Title: rhogb (ras homolog gene family, member Gb) in Danio rerio [ENSDARP00000027635]

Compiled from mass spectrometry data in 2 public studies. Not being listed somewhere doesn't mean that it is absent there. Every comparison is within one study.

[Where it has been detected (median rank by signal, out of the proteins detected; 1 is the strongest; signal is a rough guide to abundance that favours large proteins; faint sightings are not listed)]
larval trunk | rank 3000 of 6800 (1 study)
ventricle | rank 2700 of 5000 (1 study)
atrium | rank 2800 of 5300 (1 study)